Sema4g (Semaphorin-4G) in Mus musculus [Q9WUH7]

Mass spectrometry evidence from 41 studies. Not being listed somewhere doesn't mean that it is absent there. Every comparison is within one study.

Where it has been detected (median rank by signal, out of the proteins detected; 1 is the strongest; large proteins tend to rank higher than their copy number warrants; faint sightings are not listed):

- blood myeloid cells  rank 2300 of 6000 (1 study)
- colon epithelium (Mus musculus with Citrobacter rodentium)  rank 2700 of 6300 (1 study)
- distal colon  rank 2700 of 6000 (1 study)
- liver  rank 3400 of 6400 (23 studies, middle half 2900 to 4000)
- intestinal crypts  rank 2700 of 4100 (1 study)
- kidney  rank 4300 of 11000 (1 study)
- hepatocytes  rank 4000 of 7700 (2 studies, 3100 to 5000)
- intestinal epithelial cells  rank 4200 of 7300 (1 study)
- proximal colon  rank 3800 of 5900 (1 study)
- colon epithelial cells  rank 4200 of 7300 (2 studies, 3900 to 4400)
- primary neurons  rank 4700 of 9200 (1 study)
- large intestine  rank 4300 of 7300 (1 study)
- cortical neurons  rank 4500 of 7700 (2 studies, 4100 to 4800)
- colon  rank 4900 of 8800 (1 study)
- brain  rank 5000 of 8100 (4 studies, 3700 to 6500)
- thalamus  rank 5500 of 8800 (1 study)

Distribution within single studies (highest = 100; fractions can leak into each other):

- liver 100, kidney 48, brain 34

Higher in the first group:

- differentiated enterocyte-like state (Wnt inhibition with IWP-2) vs crypt-like state (Wnt stimulation with CHIR99021) — mini-gut organoids grown from mouse Lgr5+ intestinal stem cells in Matrigel — 2.1× (n=3)
- differentiated (Wnt inhibition, IWP-2) vs crypt-like (Wnt stimulation, CHIR99021) — mini-gut organoids grown in Matrigel from mouse Lgr5+ intestinal stem cells — 2× (n=3)
- 4 weeks vs 1 week of age — liver of C57BL/6J mice — 1.9× (n=10)
- p62 T352A knock-in vs p62 wild type, both with hepatocyte Atg7 knockout — cytoplasmic fraction of livers from 3-month-old C57BL/6 mice — 2.6×

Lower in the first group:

- 4 weeks vs 1 week of age — brain of C57BL/6J mice — 2.9× (n=9)
- treated vs untreated — distal colon of mice — 1.7× (n=8)
- DEN-induced tumor vs saline-treated liver — mitochondria isolated from liver of adult C3H/HeJ mice — 4.5× (n=8)
- Coasy ASO vs control ASO, both on CDAHFD — liver of mice — 1.8× (n=6)
- liver-specific Lonp1 knockout vs wild type — liver of mice — 1.9× (n=3)
- hepatocyte-specific Atg7 knockout vs control — cytoplasmic fraction of livers from 3-month-old C57BL/6 mice — 2.3×

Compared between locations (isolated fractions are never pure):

- kidney vs brain — Mus musculus — 1.4× higher (n=2)
- liver vs brain — Mus musculus — 2.9× higher (n=2)